## Arabidopsis thaliana Aldehyde dehydrogenase family 7 member B4 (ALDH7B4)

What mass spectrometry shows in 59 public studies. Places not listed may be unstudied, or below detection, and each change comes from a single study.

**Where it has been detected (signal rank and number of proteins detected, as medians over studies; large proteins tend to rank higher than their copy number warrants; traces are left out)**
root — #230 of 4800 (7 studies, 110 to 650)
dry seed — #230 of 2800 (1 study)
seed — #200 of 1400 (3 studies, 180 to 240)
leaf epidermis (Arabidopsis thaliana with Fusarium graminearum) — #340 of 3600 (1 study)
cell suspension culture — #440 of 4800 (1 study)
leaf epidermis — #570 of 3700 (1 study)
whole plant — #690 of 4600 (5 studies, 550 to 4300)
shoot — #670 of 4100 (6 studies, 280 to 1500)
seedling (Arabidopsis thaliana with Actinacidiphila bryophytorum) — #520 of 2400 (1 study)
seedling (Arabidopsis thaliana with Actinacidiphila cocklensis) — #520 of 2400 (1 study)
seedling — #710 of 3900 (18 studies, middle half 540 to 860)
leaf — #1000 of 3000 (8 studies, middle half 890 to 1400)
cultured cells — #1200 of 3500 (3 studies, 270 to 1400)
rosette — #1500 of 3100 (4 studies, 720 to 1900)
mature pollen — #2200 of 3700 (1 study)

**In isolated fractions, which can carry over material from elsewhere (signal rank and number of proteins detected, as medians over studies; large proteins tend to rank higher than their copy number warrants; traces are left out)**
seed, monosomes — #300 of 6300 (1 study)
leaf, ammonium sulfate fraction — #220 of 1300 (1 study)
seed, polysomes — #530 of 5300 (1 study)
cotyledon, soluble fraction — #330 of 1800 (1 study)
leaf apoplast, apoplastic fluid (Arabidopsis thaliana with Albugo laibachii) — #380 of 2000 (1 study)
leaf apoplast, apoplastic fluid (Arabidopsis thaliana with Albugo candida) — #440 of 2000 (1 study)
hypocotyl, cytosol — #450 of 1700 (1 study)
cell suspension culture, soluble fraction — #920 of 6000 (1 study)

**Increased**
rosette leaves of hydroponically grown Arabidopsis thaliana Col-0 plants | iron deficiency vs control | 1.8x (n=4)
rosette leaves of hydroponically grown Arabidopsis thaliana Col-0 plants | simultaneous copper and iron deficiency vs control | 2.6x (n=4)
rosette leaves of 7-week-old Arabidopsis thaliana Col-0 plants grown in short days | gnat7 knockout vs wild type | 1.7x (n=4)
seeds of Arabidopsis thaliana accession Cvi-0 vs seeds of Arabidopsis thaliana accession Col-0 | Cvi-0 vs Col-0, imbibed seeds, monosomal fraction | 3.4x (n=3)
seeds of Arabidopsis thaliana accession Cvi-0 vs seeds of Arabidopsis thaliana accession Col-0 | Cvi-0 vs Col-0, imbibed seeds, polysomal fraction | 2.7x (n=3)
seedlings of Arabidopsis thaliana Col-0 | 150 mM NaCl for 2 days vs untreated, in Col-0 | 3.1x (n=3)
whole Arabidopsis thaliana plants | var1-1 mutant vs wild type, under cold stress at 12 °C | 2.9x (n=3)
Arabidopsis thaliana Col-0 plants | carbon starvation vs control with carbon | 5.1x (n=4)
Arabidopsis thaliana plants | carbon starvation vs control with carbon, in atg5 knockout | 6x (n=4)
Arabidopsis thaliana plants | nitrogen starvation vs control with nitrogen, in atg5 knockout | 1.5x (n=4)
Arabidopsis thaliana plants | carbon starvation vs control with carbon, in atg7 knockout | 5.4x (n=4); this study has 2 more such comparisons

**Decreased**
Arabidopsis thaliana suspension cell cultures | phosphate vs phosphate-starved | 1.5x (n=4)
seeds of Arabidopsis thaliana Col-0 | 48 h vs 26 h after imbibition | 2.2x (n=3)
seeds of Arabidopsis thaliana Col-0 | 72 h vs 48 h after imbibition | 3.3x (n=3)
whole seedlings of Arabidopsis thaliana Col-0 grown 3 days in the dark | 96 h white light vs 0 h (etiolated) | 1.7x (n=3)
rof1 rof2 double mutant Arabidopsis thaliana seedlings vs wild-type Arabidopsis thaliana seedlings | rof1 rof2 double mutant vs wild type, both after heat acclimation at 37 °C | 2x (n=3)

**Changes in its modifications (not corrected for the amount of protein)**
K335 ubiquitination (K-ε-GG) (Q9SYG7): 10-day-old Arabidopsis thaliana seedlings | dexamethasone (10 µM, 6 h, VND7 induction) vs mock, in VND7-VP16-GR line | 2x lower (n=4)